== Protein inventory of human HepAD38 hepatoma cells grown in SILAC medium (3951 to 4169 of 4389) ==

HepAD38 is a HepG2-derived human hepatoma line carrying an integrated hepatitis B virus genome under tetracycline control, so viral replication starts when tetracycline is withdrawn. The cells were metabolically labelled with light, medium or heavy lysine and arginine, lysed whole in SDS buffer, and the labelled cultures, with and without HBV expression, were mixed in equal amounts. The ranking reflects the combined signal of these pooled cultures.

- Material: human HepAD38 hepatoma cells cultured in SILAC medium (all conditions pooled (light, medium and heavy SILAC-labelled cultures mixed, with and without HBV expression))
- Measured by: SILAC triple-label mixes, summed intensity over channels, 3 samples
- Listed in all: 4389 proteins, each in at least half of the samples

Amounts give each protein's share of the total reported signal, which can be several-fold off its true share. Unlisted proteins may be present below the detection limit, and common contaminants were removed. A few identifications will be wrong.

TYSND1 (Peroxisomal leader peptide-processing protease) [Q2T9J0]: 3.2 ppm; CFDP1 (Craniofacial development protein 1) [Q9UEE9]: 3.2 ppm, detected in 2 of 3; CCNYL1 (Cyclin-Y-like protein 1) [Q8N7R7]: 3.2 ppm, detected in 2 of 3; NID1 (Nidogen-1) [P14543]: 3.2 ppm; TPCN1 (Two pore channel protein 1) [Q9ULQ1]: 3.2 ppm, detected in 2 of 3; ABR (Active breakpoint cluster region-related protein) [Q12979]: 3.2 ppm; UTP23 (rRNA-processing protein UTP23 homolog) [Q9BRU9]: 3.2 ppm; TRMU (Mitochondrial tRNA-specific 2-thiouridylase 1) [O75648]: 3.2 ppm, detected in 2 of 3; GINS3 (DNA replication complex GINS protein PSF3) [Q9BRX5]: 3.2 ppm; ZNF451 (E3 SUMO-protein ligase ZNF451) [Q9Y4E5]: 3.1 ppm, detected in 2 of 3; CDC123 (Translation initiation factor eIF2 assembly protein) [O75794]: 3.1 ppm, detected in 2 of 3.
CSNK1D/CSNK1E (Casein kinase I isoform delta) [P48730]: 3.1 ppm, detected in 2 of 3; FANCI (Fanconi anemia group I protein) [Q9NVI1]: 3.1 ppm; CHAMP1 (Chromosome alignment-maintaining phosphoprotein 1) [Q96JM3]: 3.1 ppm; TRPV2 (Transient receptor potential cation channel subfamily V member 2) [Q9Y5S1]: 3.1 ppm; CIB1 (Calcium and integrin-binding protein 1) [Q99828]: 3.1 ppm, detected in 2 of 3; POLR1E (DNA-directed RNA polymerase I subunit RPA49) [Q9GZS1]: 3.1 ppm, detected in 2 of 3; ZNRD2 (Protein ZNRD2) [O60232]: 3.1 ppm, detected in 2 of 3; SBNO1 (Protein strawberry notch homolog 1) [A3KN83]: 3.1 ppm; ATP6AP2 (Renin receptor) [O75787]: 3.1 ppm; ZNF512 (Zinc finger protein 512) [Q96ME7]: 3.1 ppm; TATDN1 (Deoxyribonuclease TATDN1) [Q6P1N9]: 3.1 ppm, detected in 2 of 3.
RXRA (Retinoic acid receptor RXR-alpha) [P19793]: 3.1 ppm, detected in 2 of 3; GPRC5C (G-protein coupled receptor family C group 5 member C) [Q9NQ84]: 3.1 ppm; MLH1 (DNA mismatch repair protein Mlh1) [P40692]: 3.1 ppm; THUMPD3 (tRNA (guanine(6)-N(2))-methyltransferase THUMP3) [Q9BV44]: 3.1 ppm; PIGG (GPI ethanolamine phosphate transferase 2, catalytic subunit) [Q5H8A4]: 3.1 ppm, detected in 2 of 3; CIAO1 (Probable cytosolic iron-sulfur protein assembly protein CIAO1) [O76071]: 3.1 ppm; GRN (Progranulin) [P28799]: 3.1 ppm; ARB2A (Cotranscriptional regulator ARB2A) [Q8WUF8]: 3 ppm; MITD1 (MIT domain-containing protein 1) [Q8WV92]: 3 ppm; CEP43 (Centrosomal protein 43) [O95684]: 3 ppm; STX10 (Syntaxin-10) [O60499]: 3 ppm.
SLC1A2 (Excitatory amino acid transporter 2) [P43004]: 3 ppm; NOL4L/NOL4 (Nucleolar protein 4-like) [Q96MY1]: 3 ppm; URI1 (Unconventional prefoldin RPB5 interactor 1) [O94763]: 3 ppm; PAXBP1 (PAX3- and PAX7-binding protein 1) [Q9Y5B6]: 3 ppm; PTP4A2 (Protein tyrosine phosphatase type IVA 2) [Q12974]: 3 ppm, detected in 2 of 3; MTRF1 (Peptide chain release factor 1, mitochondrial) [O75570]: 3 ppm, detected in 2 of 3; SERPINB8 (Serpin B8) [P50452]: 3 ppm; INTS13 (Integrator complex subunit 13) [Q9NVM9]: 3 ppm; DOCK1 (Dedicator of cytokinesis protein 1) [Q14185]: 3 ppm; FAM241A (Uncharacterized protein FAM241A) [Q8N8J7]: 3 ppm, detected in 2 of 3; MAGI1 (Membrane-associated guanylate kinase, WW and PDZ domain-containing protein 1) [Q96QZ7]: 3 ppm, detected in 2 of 3.
ARFGEF1 (Brefeldin A-inhibited guanine nucleotide-exchange protein 1) [Q9Y6D6]: 3 ppm; GSPT2 (Eukaryotic peptide chain release factor GTP-binding subunit ERF3B) [Q8IYD1]: 3 ppm, detected in 2 of 3; VPS52 (Vacuolar protein sorting-associated protein 52 homolog) [Q8N1B4]: 2.9 ppm, detected in 2 of 3; DIAPH2 (Protein diaphanous homolog 2) [O60879]: 2.9 ppm; UBR3 (E3 ubiquitin-protein ligase UBR3) [Q6ZT12]: 2.9 ppm; RAP1A (Ras-related protein Rap-1A) [P62834]: 2.9 ppm; ESRP2/ESRP1 (Epithelial splicing regulatory protein 2) [Q9H6T0]: 2.9 ppm, detected in 2 of 3; PIP4K2A (Phosphatidylinositol 5-phosphate 4-kinase type-2 alpha) [P48426]: 2.9 ppm, detected in 2 of 3; SOS1 (Son of sevenless homolog 1) [Q07889]: 2.9 ppm; SH3BGRL (Adapter SH3BGRL) [O75368]: 2.9 ppm; DYNLL2 (Dynein light chain 2, cytoplasmic) [Q96FJ2]: 2.9 ppm, detected in 2 of 3.
CFI (Complement factor I) [P05156]: 2.9 ppm; PPL (Periplakin) [O60437]: 2.9 ppm, detected in 2 of 3; SFXN2 (Sideroflexin-2) [Q96NB2]: 2.9 ppm; ZNF346 (Zinc finger protein 346) [Q9UL40]: 2.9 ppm; NOS1AP (Carboxyl-terminal PDZ ligand of neuronal nitric oxide synthase protein) [O75052]: 2.8 ppm; RABAC1 (Prenylated Rab acceptor protein 1) [Q9UI14]: 2.8 ppm; RPP14 (Ribonuclease P protein subunit p14) [O95059]: 2.8 ppm; VPS26B (Vacuolar protein sorting-associated protein 26B) [Q4G0F5]: 2.8 ppm; PGC (Gastricsin) [P20142]: 2.8 ppm, detected in 2 of 3; RAB24 (Ras-related protein Rab-24) [Q969Q5]: 2.8 ppm, detected in 2 of 3; MTRF1L (Peptide chain release factor 1-like, mitochondrial) [Q9UGC7]: 2.8 ppm.
NAXD (ATP-dependent (S)-NAD(P)H-hydrate dehydratase) [Q8IW45]: 2.8 ppm, detected in 2 of 3; CA5A (Carbonic anhydrase 5A, mitochondrial) [P35218]: 2.8 ppm; PPM1H (Protein phosphatase 1H) [Q9ULR3]: 2.8 ppm, detected in 2 of 3; SMYD3 (Histone-lysine N-methyltransferase SMYD3) [Q9H7B4]: 2.8 ppm; AFG2A (ATPase family gene 2 protein homolog A) [Q8NB90]: 2.8 ppm; WDR70 (WD repeat-containing protein 70) [Q9NW82]: 2.8 ppm; HELZ (Probable helicase with zinc finger domain) [P42694]: 2.8 ppm, detected in 2 of 3; GLCE (D-glucuronyl C5-epimerase) [O94923]: 2.8 ppm; DGCR8 (Microprocessor complex subunit DGCR8) [Q8WYQ5]: 2.8 ppm, detected in 2 of 3; CORO2A (Coronin-2A) [Q92828]: 2.8 ppm; USP8 (Ubiquitin carboxyl-terminal hydrolase 8) [P40818]: 2.8 ppm, detected in 2 of 3.
RBBP6 (E3 ubiquitin-protein ligase RBBP6) [Q7Z6E9]: 2.8 ppm; COMMD10 (COMM domain-containing protein 10) [Q9Y6G5]: 2.8 ppm, detected in 2 of 3; AK6 (Adenylate kinase isoenzyme 6) [Q9Y3D8]: 2.7 ppm, detected in 2 of 3; NT5C3B (7-methylguanosine phosphate-specific 5'-nucleotidase) [Q969T7]: 2.7 ppm, detected in 2 of 3; RBM34 (RNA-binding protein 34) [P42696]: 2.7 ppm, detected in 2 of 3; HID1 (Protein HID1) [Q8IV36]: 2.7 ppm; PYCR3 (Pyrroline-5-carboxylate reductase 3) [Q53H96]: 2.7 ppm; SDHAF2 (Succinate dehydrogenase assembly factor 2, mitochondrial) [Q9NX18]: 2.7 ppm; ATP6AP1 (V-type proton ATPase subunit S1) [Q15904]: 2.7 ppm, detected in 2 of 3; SCAF4 (SR-related and CTD-associated factor 4) [O95104]: 2.7 ppm; RABEP1 (Rab GTPase-binding effector protein 1) [Q15276]: 2.7 ppm.
UBQLN1 (Ubiquilin-1) [Q9UMX0]: 2.7 ppm, detected in 2 of 3; ZC3H7B (Zinc finger CCCH domain-containing protein 7B) [Q9UGR2]: 2.7 ppm; SPAST (Spastin) [Q9UBP0]: 2.7 ppm, detected in 2 of 3; KDM5C/KDM5D (Lysine-specific demethylase 5C) [P41229]: 2.7 ppm; GALNT1 (Polypeptide N-acetylgalactosaminyltransferase 1) [Q10472]: 2.7 ppm; TDP2 (Tyrosyl-DNA phosphodiesterase 2) [O95551]: 2.7 ppm; SNX15 (Sorting nexin-15) [Q9NRS6]: 2.7 ppm, detected in 2 of 3; NFYB (Nuclear transcription factor Y subunit beta) [P25208]: 2.7 ppm, detected in 2 of 3; AHCYL1 (S-adenosylhomocysteine hydrolase-like protein 1) [O43865]: 2.7 ppm, detected in 2 of 3; NAA35 (N-alpha-acetyltransferase 35, NatC auxiliary subunit) [Q5VZE5]: 2.7 ppm; GPR107 (Protein GPR107) [Q5VW38]: 2.6 ppm.
SPTLC3 (Serine palmitoyltransferase 3) [Q9NUV7]: 2.6 ppm, detected in 2 of 3; NSMCE3 (Non-structural maintenance of chromosomes element 3 homolog) [Q96MG7]: 2.6 ppm; SETD6 (N-lysine methyltransferase SETD6) [Q8TBK2]: 2.6 ppm, detected in 2 of 3; PNPLA4 (Patatin-like phospholipase domain-containing protein 4) [P41247]: 2.6 ppm; PPP4R3B (Serine/threonine-protein phosphatase 4 regulatory subunit 3B) [Q5MIZ7]: 2.6 ppm; PFKFB3 (6-phosphofructo-2-kinase/fructose-2,6-bisphosphatase 3) [Q16875]: 2.6 ppm; IFRD2 (Interferon-related developmental regulator 2) [Q12894]: 2.6 ppm, detected in 2 of 3; NEDD4L (E3 ubiquitin-protein ligase NEDD4-like) [Q96PU5]: 2.6 ppm; RCCD1 (RCC1 domain-containing protein 1) [A6NED2]: 2.6 ppm; GEMIN2 (Gem-associated protein 2) [O14893]: 2.6 ppm; PNPLA6 (Patatin-like phospholipase domain-containing protein 6) [Q8IY17]: 2.6 ppm, detected in 2 of 3.
CLCN7 (H(+)/Cl(-) exchange transporter 7) [P51798]: 2.6 ppm; LTV1 (Protein LTV1 homolog) [Q96GA3]: 2.6 ppm; QRSL1 (Glutamyl-tRNA(Gln) amidotransferase subunit A, mitochondrial) [Q9H0R6]: 2.6 ppm, detected in 2 of 3; VTI1B (Vesicle transport through interaction with t-SNAREs homolog 1B) [Q9UEU0]: 2.6 ppm; LOX (Protein-lysine 6-oxidase) [P28300]: 2.6 ppm, detected in 2 of 3; DCP1A (mRNA-decapping enzyme 1A) [Q9NPI6]: 2.6 ppm; LRRC8E (Volume-regulated anion channel subunit LRRC8E) [Q6NSJ5]: 2.6 ppm, detected in 2 of 3; PRUNE1 (Exopolyphosphatase PRUNE1) [Q86TP1]: 2.6 ppm, detected in 2 of 3; IKBKG (NF-kappa-B essential modulator) [Q9Y6K9]: 2.6 ppm; GTF2H4 (General transcription factor IIH subunit 4) [Q92759]: 2.6 ppm, detected in 2 of 3; CAMSAP3 (Calmodulin-regulated spectrin-associated protein 3) [Q9P1Y5]: 2.6 ppm.
ZNG1A/ZNG1B/ZNG1E/… (Zinc-regulated GTPase metalloprotein activator 1A) [Q9BRT8]: 2.6 ppm, detected in 2 of 3; SMARCD1 (SWI/SNF-related matrix-associated actin-dependent regulator of chromatin subfamily D member 1) [Q96GM5]: 2.6 ppm, detected in 2 of 3; SRGAP2/SRGAP2B/SRGAP2C/… (SLIT-ROBO Rho GTPase-activating protein 2) [O75044]: 2.5 ppm; ARAF (Serine/threonine-protein kinase A-Raf) [P10398]: 2.5 ppm; NUDT2 (Bis(5'-nucleosyl)-tetraphosphatase [asymmetrical]) [P50583]: 2.5 ppm, detected in 2 of 3; YAP1 (Transcriptional coactivator YAP1) [P46937]: 2.5 ppm, detected in 2 of 3; MCAM (Cell surface glycoprotein MUC18) [P43121]: 2.5 ppm; MPHOSPH8 (M-phase phosphoprotein 8) [Q99549]: 2.5 ppm; CBX8 (Chromobox protein homolog 8) [Q9HC52]: 2.5 ppm; SHC1 (SHC-transforming protein 1) [P29353]: 2.5 ppm; NAA16 (N-alpha-acetyltransferase 16, NatA auxiliary subunit) [Q6N069]: 2.5 ppm.
ARMC1 (Armadillo repeat-containing protein 1) [Q9NVT9]: 2.5 ppm; GSTM2 (Glutathione S-transferase Mu 2) [P28161]: 2.5 ppm; MAN2C1 (Alpha-mannosidase 2C1) [Q9NTJ4]: 2.5 ppm, detected in 2 of 3; WNK2 (Serine/threonine-protein kinase WNK2) [Q9Y3S1]: 2.4 ppm; CHMP3 (Charged multivesicular body protein 3) [Q9Y3E7]: 2.4 ppm, detected in 2 of 3; PEX5 (Peroxisomal targeting signal 1 receptor) [P50542]: 2.4 ppm, detected in 2 of 3; WDR6 (tRNA (34-2'-O)-methyltransferase regulator WDR6) [Q9NNW5]: 2.4 ppm; UBR7 (Putative E3 ubiquitin-protein ligase UBR7) [Q8N806]: 2.4 ppm; NSMCE4A (Non-structural maintenance of chromosomes element 4 homolog A) [Q9NXX6]: 2.4 ppm; UNK (RING finger protein unkempt homolog) [Q9C0B0]: 2.4 ppm; SNX8 (Sorting nexin-8) [Q9Y5X2]: 2.4 ppm, detected in 2 of 3.
RPS19BP1 (Active regulator of SIRT1) [Q86WX3]: 2.4 ppm, detected in 2 of 3; KANK2 (KN motif and ankyrin repeat domain-containing protein 2) [Q63ZY3]: 2.4 ppm; RALBP1 (RalA-binding protein 1) [Q15311]: 2.4 ppm, detected in 2 of 3; TTI2 (TELO2-interacting protein 2) [Q6NXR4]: 2.4 ppm; ENY2 (Transcription and mRNA export factor ENY2) [Q9NPA8]: 2.4 ppm, detected in 2 of 3; NME6 (Nucleoside diphosphate kinase 6) [O75414]: 2.4 ppm, detected in 2 of 3; RANBP6 (Ran-binding protein 6) [O60518]: 2.4 ppm; PTER (N-acetyltaurine hydrolase) [Q96BW5]: 2.4 ppm; OARD1 (ADP-ribose glycohydrolase OARD1) [Q9Y530]: 2.4 ppm; NUDT4 (Diphosphoinositol polyphosphate phosphohydrolase 2) [Q9NZJ9]: 2.4 ppm, detected in 2 of 3; IRF2BP1 (Interferon regulatory factor 2-binding protein 1) [Q8IU81]: 2.3 ppm.
LYN (Tyrosine-protein kinase Lyn) [P07948]: 2.3 ppm; NUSAP1 (Nucleolar and spindle-associated protein 1) [Q9BXS6]: 2.3 ppm; APOL1 (Apolipoprotein L1) [O14791]: 2.3 ppm; DNAJC17 (DnaJ homolog subfamily C member 17) [Q9NVM6]: 2.3 ppm, detected in 2 of 3; LEMD3 (Inner nuclear membrane protein Man1) [Q9Y2U8]: 2.3 ppm, detected in 2 of 3; UBAC1 (Ubiquitin-associated domain-containing protein 1) [Q9BSL1]: 2.3 ppm, detected in 2 of 3; GTF2H2C/GTF2H2 (General transcription factor IIH subunit 2-like protein) [Q6P1K8]: 2.3 ppm; SH3KBP1 (SH3 domain-containing kinase-binding protein 1) [Q96B97]: 2.3 ppm, detected in 2 of 3; HMCES (Abasic site processing protein HMCES) [Q96FZ2]: 2.3 ppm, detected in 2 of 3; RPRD2 (Regulation of nuclear pre-mRNA domain-containing protein 2) [Q5VT52]: 2.3 ppm; AKT1 (RAC-alpha serine/threonine-protein kinase) [P31749]: 2.3 ppm, detected in 2 of 3.
TMEM181 (Transmembrane protein 181) [Q9P2C4]: 2.3 ppm, detected in 2 of 3; RAB43 (Ras-related protein Rab-43) [Q86YS6]: 2.3 ppm; GTPBP8 (GTP-binding protein 8) [Q8N3Z3]: 2.3 ppm, detected in 2 of 3; TOR1B (Torsin-1B) [O14657]: 2.3 ppm, detected in 2 of 3; KIF23 (Kinesin-like protein KIF23) [Q02241]: 2.3 ppm, detected in 2 of 3; SCAF8 (SR-related and CTD-associated factor 8) [Q9UPN6]: 2.2 ppm; ANKRD16 (Ankyrin repeat domain-containing protein 16) [Q6P6B7]: 2.2 ppm, detected in 2 of 3; RINT1 (RAD50-interacting protein 1) [Q6NUQ1]: 2.2 ppm; NAA40 (N-alpha-acetyltransferase 40) [Q86UY6]: 2.2 ppm, detected in 2 of 3; CC2D1A (Coiled-coil and C2 domain-containing protein 1A) [Q6P1N0]: 2.2 ppm; POLR2J3/POLR2J2/POLR2J (DNA-directed RNA polymerase II subunit RPB11-b2) [Q9H1A7]: 2.2 ppm.
LARP1B (La-related protein 1B) [Q659C4]: 2.2 ppm, detected in 2 of 3; PRNP (Major prion protein) [P04156]: 2.2 ppm; MIF4GD (MIF4G domain-containing protein) [A9UHW6]: 2.2 ppm, detected in 2 of 3; CNOT6L (CCR4-NOT transcription complex subunit 6-like) [Q96LI5]: 2.2 ppm, detected in 2 of 3; GOLGA1 (Golgin subfamily A member 1) [Q92805]: 2.2 ppm; REPIN1 (DNA-binding protein REPIN1) [Q9BWE0]: 2.2 ppm; KTI12 (Protein KTI12 homolog) [Q96EK9]: 2.2 ppm, detected in 2 of 3; DHX57 (Putative ATP-dependent RNA helicase DHX57) [Q6P158]: 2.2 ppm, detected in 2 of 3; SEMA3B (Semaphorin-3B) [Q13214]: 2.2 ppm; MAPK13 (Mitogen-activated protein kinase 13) [O15264]: 2.1 ppm; RPUSD3 (Mitochondrial mRNA pseudouridine synthase RPUSD3) [Q6P087]: 2.1 ppm, detected in 2 of 3.
NFAT5 (Nuclear factor of activated T-cells 5) [O94916]: 2.1 ppm, detected in 2 of 3; ERCC4 (DNA repair endonuclease XPF) [Q92889]: 2.1 ppm; FOXRED2 (FAD-dependent oxidoreductase domain-containing protein 2) [Q8IWF2]: 2.1 ppm; AKTIP (AKT-interacting protein) [Q9H8T0]: 2.1 ppm, detected in 2 of 3; PPP2R5A (Serine/threonine-protein phosphatase 2A 56 kDa regulatory subunit alpha isoform) [Q15172]: 2.1 ppm, detected in 2 of 3; ENOSF1 (Mitochondrial enolase superfamily member 1) [Q7L5Y1]: 2.1 ppm, detected in 2 of 3; VPS37B (Vacuolar protein sorting-associated protein 37B) [Q9H9H4]: 2.1 ppm, detected in 2 of 3; MFN1 (Mitofusin-1) [Q8IWA4]: 2.1 ppm; STRBP (Spermatid perinuclear RNA-binding protein) [Q96SI9]: 2.1 ppm; HERPUD1 (Homocysteine-responsive endoplasmic reticulum-resident ubiquitin-like domain member 1 protein) [Q15011]: 2.1 ppm; RBM17 (Splicing factor 45) [Q96I25]: 2.1 ppm, detected in 2 of 3.
DCAKD (Dephospho-CoA kinase domain-containing protein) [Q8WVC6]: 2.1 ppm; ATP2C1 (Calcium-transporting ATPase type 2C member 1) [P98194]: 2.1 ppm; FBXO17 (F-box only protein 17) [Q96EF6]: 2.1 ppm; AIDA (Axin interactor, dorsalization-associated protein) [Q96BJ3]: 2.1 ppm; HYPK (Huntingtin-interacting protein K) [Q9NX55]: 2.1 ppm; LSM14B (Protein LSM14 homolog B) [Q9BX40]: 2.1 ppm, detected in 2 of 3; RBM47 (RNA-binding protein 47) [A0AV96]: 2.1 ppm; HUS1 (Checkpoint protein HUS1) [O60921]: 2.1 ppm; BAIAP2L1 (BAR/IMD domain-containing adapter protein 2-like 1) [Q9UHR4]: 2.1 ppm; MZT2A/MZT2B (Mitotic-spindle organizing protein 2A) [Q6P582]: 2.1 ppm, detected in 2 of 3; DNAJB12 (DnaJ homolog subfamily B member 12) [Q9NXW2]: 2 ppm.
CAVIN1 (Caveolae-associated protein 1) [Q6NZI2]: 2 ppm, detected in 2 of 3; CUX1 (Protein CASP) [Q13948]: 2 ppm; MAP2K6 (Dual specificity mitogen-activated protein kinase kinase 6) [P52564]: 2 ppm, detected in 2 of 3; CHST13 (Carbohydrate sulfotransferase 13) [Q8NET6]: 2 ppm; HABP4 (Intracellular hyaluronan-binding protein 4) [Q5JVS0]: 2 ppm; SRCAP (Helicase SRCAP) [Q6ZRS2]: 2 ppm; ITPRID2 (Protein ITPRID2) [P28290]: 2 ppm; RBFOX2/RBFOX1/RBFOX3 (RNA binding protein fox-1 homolog 2) [O43251]: 2 ppm, detected in 2 of 3; RBM15B (Putative RNA-binding protein 15B) [Q8NDT2]: 2 ppm, detected in 2 of 3; MGAT2 (Alpha-1,6-mannosyl-glycoprotein 2-beta-N-acetylglucosaminyltransferase) [Q10469]: 2 ppm.